**LIPA, Lipase, Sus scrofa [A0A287AN93]**

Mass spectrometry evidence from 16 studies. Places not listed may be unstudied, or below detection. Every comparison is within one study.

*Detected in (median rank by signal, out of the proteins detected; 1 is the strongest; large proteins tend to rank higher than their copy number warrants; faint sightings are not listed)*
pituitary gland | #290 of 6400 (1 study)
pancreas | #1000 of 6900 (1 study)
kidney | #810 of 3300 (1 study)
lung | #1200 of 6100 (1 study)
liver | #1300 of 3700 (2 studies, 1200 to 1400)
lung upper lobe | #1300 of 2900 (1 study)
lung lower lobe | #1300 of 3200 (1 study)
proximal colon | #1400 of 3500 (1 study)
lung | #1800 of 4600 (1 study)
peripheral blood mononuclear cells | #1500 of 2800 (1 study)
cecum | #1900 of 3500 (1 study)
airway leukocytes | #1600 of 2400 (1 study)
endometrium | #2700 of 5100 (1 study)
anterior pituitary cells | #3500 of 6400 (1 study)
pancreatic ductal organoids | #4100 of 8300 (1 study)
caudate nucleus | #3400 of 5100 (1 study)

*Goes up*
Duchenne muscular dystrophy model (DMD exon 52 deletion) vs wild type [skeletal muscle (tibialis cranialis) of 3.5-month-old pigs]: quantified only in DMD (n=3)